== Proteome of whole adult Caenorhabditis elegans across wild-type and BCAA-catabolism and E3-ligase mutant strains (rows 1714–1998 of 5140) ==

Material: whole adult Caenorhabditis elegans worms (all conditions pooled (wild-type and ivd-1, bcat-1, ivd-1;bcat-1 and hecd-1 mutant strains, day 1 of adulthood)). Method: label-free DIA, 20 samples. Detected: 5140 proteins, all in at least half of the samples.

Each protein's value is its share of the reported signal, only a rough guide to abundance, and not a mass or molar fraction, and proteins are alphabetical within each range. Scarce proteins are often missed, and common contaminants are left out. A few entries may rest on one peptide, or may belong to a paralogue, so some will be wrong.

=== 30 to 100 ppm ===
2-amino-3-carboxymuconate-6-semialdehyde decarboxylase (acsd-1) [Q8T8B9]; Alcohol dehydrogenase 1 (adh-1) [Q17334]; A-to-I RNA editing regulator adr-1 (adr-1) [Q9U3D6]; ALdehyde deHydrogenase (alh-10) [Q18822]; Aldehyde dehydrogenase (alh-5) [O44555]; ADP-ribosylation factor-like protein 1 (arl-1) [Q20758]; Actin-related protein 3 (arx-1) [Q9N4I0]; Actin-related protein 2/3 complex subunit 5 (arx-7) [O61861]; Acyl protein THioesterase family (ath-1) [A0A061ACY0]; Putative pseudouridine synthase B0024.11 (B0024.11) [Q17426]; Macro domain-containing protein (B0035.3) [Q17432]; Putative endoplasmic reticulum metallopeptidase 1-A (B0495.7) [Q09216]; Uncharacterized protein B0495.9 (B0495.9) [Q09218]; Tubulin beta chain (ben-1) [Q18817]; Protein bicaudal D homolog (bicd-1) [V6CJ04]; Biogenesis of lysosome-related organelles complex 1 subunit 1 (blos-1) [Q22616]; 3'(2'), 5'-BisPhosphate NucleoTidase 1 homolog (bpnt-1) [Q23493]; Uncharacterized protein byn-1 (byn-1) [Q20932]; Uncharacterized GTP-binding protein C02F5.3 (C02F5.3) [P34280]; Pyridoxal-dependent decarboxylase domain-containing protein 1 (C14H10.3) [B1Q254]; CUB-like domain-containing protein (C17H12.8) [O45078]; CHCH domain-containing protein (C24D10.6) [O44133]; Acyl-coenzyme A thioesterase 13 (C25H3.14) [Q8IG45]; MFS domain-containing protein (C27A7.6) [G5ED11]; Protein HTATIP2 (C33F10.14) [Q5DX36]; NADH dehydrogenase [ubiquinone] 1 alpha subcomplex subunit 13 (C34B2.8) [O44955].
Exportin-7 (C35A5.8) [Q18476]; Uncharacterized transporter slc-17.2 (C38C10.2) [Q03567]; DUF4440 domain-containing protein (C39D10.8) [H2KYM0]; Uncharacterized protein C45G9.5 (C45G9.5) [Q09278]; Phosphoribosyltransferase domain-containing protein (C47B2.2) [Q9U3L5]; U3 small nucleolar ribonucleoprotein protein imp3 (C48B6.2) [O01513]; Acyl carrier protein (C49F5.7) [O17685]; ShKT domain-containing protein (C49G7.3) [O16226]; UPF0642 protein YBL028C (C49H3.3) [Q9GYQ6]; Sm domain-containing protein (C49H3.4) [Q9GYQ8]; DUF281 domain-containing protein (C50F2.4) [P91177]; Methyltransf_11 domain-containing protein (C51E3.9) [G3MU39]; Galectin (C53D6.7) [Q18813]; DeHydrogenases, Short chain (C55A6.4) [P90779]; CALmodulin related genes (cal-5) [Q18136]; CW domain-containing protein (CELE_D1086.7) [O62125]; DUF3456 domain-containing protein (CELE_F01F1.15) [Q95QN1]; COX assembly mitochondrial protein (CELE_F01F1.2) [Q19093]; WD_REPEATS_REGION domain-containing protein (CELE_F02E9.10) [A5Z2V7]; RRM domain-containing protein (CELE_F11A10.7) [Q95QL3]; Small subunit of serine palmitoyltransferase (CELE_F13H10.8) [Q1ZXU7]; DUF7087 domain-containing protein (CELE_F17E9.5) [O61521]; Uridine kinase (CELE_F19B6.1) [H2L2A8]; Secreted protein (CELE_F20A1.1) [Q19615]; GLOBIN domain-containing protein (CELE_F23D12.11) [C6KRL2]; Twinfilin (CELE_F38E9.5) [Q20173].
Uncharacterized protein (CELE_F40A3.6) [O16266]; MD-2-related lipid-recognition domain-containing protein (CELE_F42A10.7) [Q20312]; WD_REPEATS_REGION domain-containing protein (CELE_F46C5.9) [G5EFD7]; BTB domain-containing protein (CELE_F46G10.1) [Q20476]; Peptidase S1 domain-containing protein (CELE_F48E3.4) [Q9GPA1]; DUF19 domain-containing protein (CELE_F55B11.3) [O17893]; GOLD domain-containing protein (CELE_F57B10.5) [O44738]; Stress-associated endoplasmic reticulum protein 2 (CELE_F59F4.2) [Q93838]; Apple domain-containing protein (CELE_H01G02.1) [E3W759]; Putative rRNA methyltransferase (CELE_H06I04.3) [Q5CCJ2]; WD_REPEATS_REGION domain-containing protein (CELE_JC8.2) [Q9NAQ2]; WD_REPEATS_REGION domain-containing protein (CELE_K05C4.5) [Q9XUU8]; Leydig cell tumor 10 kDa protein homolog (CELE_K07F5.15) [I7J4C6]; Elongation factor-like 1 (CELE_K10C3.5) [O17944]; BPTI/Kunitz inhibitor domain-containing protein (CELE_K11D12.7) [O44622]; 30S ribosomal protein S15 (CELE_M02H5.8) [A0A0K3AVS5]; Prostaglandin reductase 2 (CELE_M106.3) [Q0G839]; Geranylgeranyl transferase type-2 subunit alpha (CELE_M57.2) [Q9TYY0]; Pepsin inhibitor-3-like repeated domain-containing protein (CELE_R01E6.2) [Q21619]; CUB domain-containing protein (CELE_R10H10.3) [Q21916]; VWFA domain-containing protein (CELE_R193.2) [Q9N5F6]; IgGFc-binding protein-like (CELE_T01D3.6) [G5EDT4]; Ectonucleotide pyrophosphatase/phosphodiesterase family member 6 (CELE_T03G6.3) [Q22129]; LITAF domain-containing protein (CELE_T04C12.11) [F5GUG4]; WD repeat-containing protein 74 (CELE_T06E6.1) [O45757]; Uncharacterized protein (CELE_T09B4.5) [O02155].
HIG1 domain-containing protein (CELE_T20D3.6) [O01257]; Transport and Golgi organization protein 1 homolog (CELE_T22C1.6) [Q22666]; Vacuolar protein sorting-associated protein VTA1 homolog (CELE_T23G11.7) [O45812]; 60S ribosomal export protein NMD3 (CELE_T25G3.3) [Q22792]; Cystatin domain-containing protein (CELE_T28D6.3) [O18156]; Thioredoxin domain-containing protein (CELE_W01B11.6) [O45017]; EKC/KEOPS complex subunit TPRKB (CELE_W03F8.4) [O44566]; BolA-like protein 3 (CELE_Y105E8A.11) [Q9NEY7]; WD_REPEATS_REGION domain-containing protein (CELE_Y111B2A.12) [E0R7L2]; Protein KRI1 homolog (CELE_Y119D3B.21) [Q95Y68]; DUF659 domain-containing protein (CELE_Y14H12B.1) [G4SJZ3]; U3 small nucleolar RNA-associated protein 15 homolog (CELE_Y23H5B.5) [Q9N477]; DUF7087 domain-containing protein (CELE_Y38C1AA.7) [Q9N431]; C4-dicarboxylate ABC transporter (CELE_Y39A3CL.3) [Q9N416]; Beta'-coat protein (CELE_Y41C4A.32) [A0A1D3PDA8]; Transmembrane 9 superfamily member (CELE_Y41D4A.4) [Q95Y24]; B3/B4 tRNA-binding domain-containing protein (CELE_Y54E10A.6) [Q9N3F2]; Signal peptidase complex catalytic subunit SEC11 (CELE_Y54E10BR.5) [Q9N3D0]; Thioredoxin domain-containing protein (CELE_Y55F3AR.2) [Q9N357]; Homeobox protein cut-like (CELE_Y56A3A.7) [A7DTF5]; PEST proteolytic signal-containing nuclear protein (CELE_Y69A2AR.28) [Q95XH0]; RRM domain-containing protein (CELE_Y71G10AL.1) [G4SPY0]; NADH dehydrogenase [ubiquinone] 1 subunit C2 (CELE_Y71H2AM.4) [Q9BL33]; FIP (Fungus-Induced Protein) Related (CELE_ZK813.3) [Q23604]; Enoyl reductase (ER) domain-containing protein (CELE_ZK829.7) [Q23624]; Acyltransferase 3 domain-containing protein (CELE_ZK899.2) [Q23660].
Cysteine and histidine-rich domain-containing protein 1 (chp-1) [G5EEI8]; COLlagen (col-81) [Q20135]; 2-methoxy-6-polyprenyl-1,4-benzoquinol methylase, mitochondrial (coq-5) [P34666]; Cytochrome OXidase assembly protein (cox-15) [Q22251]; Cytochrome OXidase assembly protein (cox-17) [Q9TZ68]; Chondroitin proteoglycan 3 (cpg-3) [Q21771]; Cystatin cpi-1 (cpi-1) [G5EDZ9]; Gut-specific cysteine proteinase (cpr-1) [P25807]; Carnitine Palmitoyl Transferase (cpt-1) [Q9U2F2]; Cytochrome b (ctb-1) [P24890]; CystaTHionine gamma lyase (cth-1) [K8ESE2]; Serine carboxypeptidase ctsa-3.1 (ctsa-3.1) [P52716]; CYclin H (cyh-1) [Q9N4U0]; CYtochrome P450 family (cyp-14a5) [Q27531]; Cysteine synthase (cysl-4) [O16284]; Uncharacterized protein D2005.3 (D2005.3) [Q93408]; Mammalian cell Death Associated Protein related (dap-3) [G5EFC8]; Protein DDI1 homolog 1 (ddi-1) [Q17569]; DeHydrogenases, Short chain (dhs-14) [Q9N5G3]; DeHydrogenases, Short chain (dhs-19) [Q22392]; L-xylulose reductase (dhs-21) [Q21929]; DeHydrogenases, Short chain (dhs-22) [Q9XVS9]; DihydroLipoyllysine-residue AcetylTransferase (dlat-2) [O45279]; DnaJ homolog dnj-20 (dnj-20) [Q8MPX3]; Dipeptidyl Peptidase Four (IV) family (dpf-4) [Q19086]; Dolichol Phosphate Mannosyltransferase (dpm-1) [Q9TYJ7].
DYnein Chain, light Intermediate (dyci-1) [O45087]; DYnein Light chain (Tctex type) (dylt-1) [Q19416]; Probable dimethyladenosine transferase (E02H1.1) [Q09522]; Microtubule End Binding Protein (ebp-1) [Q9GRZ1]; Enhancer of EfL-1 mutant phenotype (eel-1) [Q9GUP2]; Guanine nucleotide-binding protein subunit alpha (egl-30) [G5EGU1]; ELongator complex Protein Component (elpc-2) [Q9NEW7]; EMC Endoplasmic Membrane protein Complex (Yeast EMC) homolog (emc-2) [O76630]; EMC Endoplasmic Membrane protein Complex (Yeast EMC) homolog (emc-5) [E1B6R8]; Ectopic P granules protein 3 (epg-3) [Q9XWU8]; Endoplasmic reticulum resident protein 44.2 (erp-44.2) [Q17688]; Pyridoxal phosphate homeostasis protein (F09E5.8) [P52057]; UPF0376 protein F10G2.1 (F10G2.1) [Q22957]; Golgi apparatus protein 1 homolog (F14E5.2) [Q19459]; Calcium load-activated calcium channel homolog (F22B5.10) [Q19714]; Protein F29A7.6 (F29A7.6) [O16207]; UMP-CMP kinase 2 (F40F8.1) [Q20230]; RRP15-like protein (F53E10.6) [P91318]; Putative pyridoxamine 5'-phosphate oxidase (F57B9.1) [Q20939]; Delta(9)-fatty-acid desaturase fat-7 (fat-7) [G5EGH6]; F-box A protein (fbxa-72) [A0A0K3ARZ7]; Glutamate--cysteine ligase (gcs-1) [Q20117]; Glutamine-Fructose 6-phosphate AminoTransferase homolog (gfat-1) [Q19130]; Globin-like protein (glb-1) [P30627]; GLutamiNe synthetase (Glutamate-ammonia ligase) (gln-6) [O02225]; Aspartate aminotransferase (got-2.1) [O01804].
Glutathione peroxidase 1 (gpx-1) [O02621]; Glutathione peroxidase (gpx-5) [Q93204]; Glutathione S-Transferase (gst-28) [Q9NAB2]; Glutathione S-Transferase (gst-38) [O45451]; GUanylate Kinase (guk-1) [A5HU98]; HAlF transporter (PGP related) (haf-9) [O44897]; Histone H1.2 (hil-2) [P15796]; High Incidence of Males (Increased X chromosome loss) (him-4) [G5ED27]; HMG (hmg-11) [G5EEL9]; Beta-catenin-like protein hmp-2 (hmp-2) [O44326]; Aspartic protease 10 (hrg-7) [Q18020]; Protein hsr-9 (hsr-9) [Q7JKP6]; Phosphotransferase (hxk-2) [Q9XU15]; ICLN (ICLn) ion channel homolog (icln-1) [G5EFZ5]; Intermediate filament protein ifd-1 (ifd-1) [Q86DC6]; Intermediate filament protein ifp-1 (ifp-1) [Q09501]; IMportin Beta family (imb-1) [Q9BIB8]; MICOS complex subunit MIC60-2 (immt-2) [Q9XXN2]; Innexin-5 (inx-5) [Q23027]; JuMonJi (Transcription factor) Domain protein (jmjd-5) [Q17765]; Putative NipSnap protein K02D10.1 (K02D10.1) [P34492]; K+/Cl-Cotransporter (kcc-1) [S6F510]; cAMP-dependent protein kinase catalytic subunit (kin-1) [P21137]; Galectin (lec-11) [Q94215]; Galectin (lec-12) [Q5ZR27]; Ras protein let-60 (let-60) [P22981].
LETM1 (Leucine zipper, EF-hand, TransMembrane mitochondrial protein) homolog (letm-1) [Q9XVM0]; Protein lgg-1 (lgg-1) [Q09490]; MAP kinase-activated protein kinase mak-2 (mak-2) [Q965G5]; Mannosyl-oligosaccharide 1,2-alpha-mannosidase mans-2 (mans-2) [Q18788]; MonoCarboxylate Transporter family (mct-2) [Q9UAT3]; Probable methionine synthase (metr-1) [Q09582]; Leucine-rich PPR motif-containing protein, mitochondrial (mma-1) [Q17974]; Mitochondrial-processing peptidase subunit alpha (mppa-1) [Q95XN2]; Large ribosomal subunit protein uL11m (mrpl-11) [P34264]; Mitochondrial Ribosomal Protein, Large (mrpl-16) [Q22140]; Mitochondrial Ribosomal Protein, Large (mrpl-2) [O45110]; Large ribosomal subunit protein uL24m (mrpl-24) [P91353]; Mitochondrial Ribosomal Protein, Large (mrpl-28) [O76606]; Large ribosomal subunit protein bL32m (mrpl-32) [Q04907]; Mitochondrial Ribosomal Protein, Large (mrpl-34) [O02220]; Mitochondrial Ribosomal Protein, Large (mrpl-37) [O18199]; Mitochondrial Ribosomal Protein, Large (mrpl-38) [Q9BL86]; Large ribosomal subunit protein mL45 (mrpl-45) [Q95Y71]; Mitochondrial Ribosomal Protein, Large (mrpl-46) [C0VXV6]; Mitochondrial Ribosomal Protein, Large (mrpl-50) [Q22623]; Large ribosomal subunit protein mL51 (mrpl-51) [Q22438]; Mitochondrial Ribosomal Protein, Large (mrpl-9) [Q95X39]; Mitochondrial Ribosomal Protein, Small (mrps-12) [Q9XTY5]; Small ribosomal subunit protein mS25 (mrps-25) [Q9N361]; Small ribosomal subunit protein mS31 (mrps-31) [Q09261]; Metallothionein-2 (mtl-2) [P17512].
mRNA transport homolog 4 (mtr-4) [Q23223]; NCK (Non-Catalytic region of tyrosine Kinase) adaptor protein family (nck-1) [Q95PW9]; Na/Ca eXchangers (ncx-2) [H2KYP2]; NADH-ubiquinone oxidoreductase chain 1 (nduo-1) [P24887]; Neuropeptide-like peptides nlp-40 (nlp-40) [Q9N4D8]; Nuclear Pore complex Protein (npp-1) [Q21295]; Nuclear pore complex protein Nup98-Nup96 (npp-10) [G5EEH9]; Nuclear pore complex protein npp-16 (npp-16) [Q7K6X4]; Nuclear Pore complex Protein (npp-8) [Q95Y15]; NRD (Yeast Nuclear pre-mRNA Down-regulation) homolog (nrd-1) [O01864]; NUCleoBindin homolog (nucb-1) [Q20384]; Dolichyl-diphosphooligosaccharide--protein glycosyltransferase subunit 2 (ostd-1) [P91390]; Protein containing ALS2cr12 (ALS2CR12) domain (pals-38) [J7RNJ4]; P-GlycoProtein related (pgp-2) [A0A0K3AQN5]; Protein pid-3 (pid-3) [O76616]; Peptidyl-prolyl cis-trans isomerase (pinn-4) [Q9NAF9]; PLeiotropic ReGulator (Vertebrate) homolog (plrg-1) [G5EEL2]; Serine/threonine-protein phosphatase 5 (pph-5) [Q9NES8]; Piwi-like protein (ppw-1) [Q86NJ8]; Prion-like-(Q/N-rich)-domain-bearing protein (pqn-27) [O02238]; Prion-like-(Q/N-rich)-domain-bearing protein (pqn-83) [Q69YZ0]; Prion-like-(Q/N-rich)-domain-bearing protein (pqn-87) [A5PEX6]; Piwi-like protein (prg-1) [P90786]; Protein arginine N-methyltransferase 5 (prmt-5) [P46580]; Putative pyrroline-5-carboxylate reductase 4 (pycr-4) [Q20848]; R151.8A protein (R151.8A) [G5EG26].
Ras-related protein Rab-18 (rab-18) [Q8MXS1]; RAL (Ras-related GTPase) homolog (ral-1) [H2L0Q6]; Probable rho GDP-dissociation inhibitor (rhi-1) [Q20496]; RNP (RRM RNA binding domain) containing (rnp-5) [Q21155]; Probable DNA-directed RNA polymerases I, II, and III subunit RPABC2 (rpb-6) [Q17684]; RNA Polymerase II (B) subunit (rpb-7) [Q9N3C9]; Ribosomal protein S6 kinase beta (rsks-1) [Q9NAH6]; SR Protein (Splicing factor) (rsp-8) [Q9XTZ2]; Deoxynucleoside triphosphate triphosphohydrolase sahd-1 (sahd-1) [Q09374]; Protein phosphatase 1 regulatory subunit SDS22 homolog (sds-22) [P45969]; SET (Trithorax/polycomb) domain containing (set-27) [Q9BL48]; Peroxidase skpo-1 (skpo-1) [Q20616]; ShK domain and PerOxidase domain containing protein (skpo-3) [H2KZ53]; Synaptobrevin-1 (snb-1) [O02495]; Sorting NeXin (snx-1) [Q9GYJ9]; Suppressor of PAr-Two defect (spat-2) [A0A1I6CM87]; Signal peptidase complex subunit 1 (spcs-1) [O44953]; SPermiDine Synthase (spds-1) [G5EFG3]; SynaptoPHysin (sph-1) [O44511]; Serine palmitoyltransferase 3 (sptl-3) [Q9XVI6]; Serrate RNA effector molecule homolog (srrt-1) [Q966L5]; Sperm Specific family, class P (ssp-35) [Q20815]; Serine/threonine-protein phosphatase 2A regulatory subunit sur-6 (sur-6) [G5EDR3]; SWI/SNF nucleosome remodeling complex component (swsn-1) [G5EF87]; LIM zinc-binding domain-containing protein (tag-273) [A0A061AD47]; Tyrosine aminotransferase (tatn-1) [Q93703].
Tumorous Enhancer of Glp-1(Gf) (teg-4) [O44985]; Vertebrate proteoglycan TESTican homolog (test-1) [O44466]; Translocase, Inner Mitochondrial Membrane (timm-23) [Q9XVQ2]; HEAT repeat-containing protein 1 homolog (toe-1) [Q23495]; Protein tost-1 (tost-1) [Q18490]; tRNA (guanine(26)-N(2))-dimethyltransferase (trm-1) [Q23270]; Trafficking protein particle complex subunit 3 homolog (trpp-3) [P34605]; Transcription-associated protein 1 (trr-1) [G5EEV2]; Thymosin beta (tth-1) [O17389]; TransThyretin-Related family domain (ttr-14) [Q22192]; TransThyretin-Related family domain (ttr-31) [Q93805]; TransThyretin-Related family domain (ttr-44) [E3W741]; U2AF splicing factor (uaf-2) [Q9U2U0]; UBX domain-containing protein 2 (ubxn-2) [Q9N2W5]; Protein unc-112 (unc-112) [Q18685]; Probable histone chaperone asf-1 (unc-85) [Q19326]; LIM domain-containing protein unc-95 (unc-95) [Q9NEZ5]; EXPOrtin (Nuclear export receptor) (xpo-2) [Q965V4]; Density-regulated protein homolog (Y47D3A.21) [Q9NAH4]; Ribosome biogenesis protein BOP1 homolog (Y48B6A.1) [Q9U2A9]; YKT6 (Yeast v-SNARE) homolog (ykt-6) [Q9TXZ9]; Protein BCCIP homolog (ZK1127.4) [Q23402]; Probable phytanoyl-CoA dioxygenase (ZK550.6) [O62515]; Probable mannose-6-phosphate isomerase (ZK632.4) [P34650]; Nx (znf-706) [G5EDA6].